Title: Liver metabolites in mice 24 hours after cecal ligation and puncture versus sham surgery

Cecal ligation and puncture (CLP) ligates part of the cecum and punctures it, so that gut bacteria leak into the abdomen and cause polymicrobial sepsis. Controls had the same operation without ligation or puncture. Both groups received saline, the antibiotic imipenem/cilastatin and a drinking-water gavage, and their livers were collected 24 hours later after perfusion with PBS. Extracts were profiled by reversed-phase LC-MS in negative-ion mode.

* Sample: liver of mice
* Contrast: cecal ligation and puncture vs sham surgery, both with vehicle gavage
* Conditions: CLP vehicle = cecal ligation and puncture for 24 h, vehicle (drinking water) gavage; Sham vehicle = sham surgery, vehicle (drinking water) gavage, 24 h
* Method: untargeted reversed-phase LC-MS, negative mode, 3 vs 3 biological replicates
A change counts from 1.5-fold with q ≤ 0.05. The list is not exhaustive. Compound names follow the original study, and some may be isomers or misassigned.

Of 45 compounds compared, 1 was higher and none lower in “CLP vehicle” than in “Sham vehicle”.

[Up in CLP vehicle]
Itaconic acid: 10-fold, 3/3 agree.

Itaconic acid is made from cis-aconitate by the enzyme ACOD1 (IRG1), which is strongly induced in activated macrophages. It is a well-known marker of inflammatory activation. In whole perfused liver its origin may include resident Kupffer cells and infiltrating immune cells as well as hepatocytes.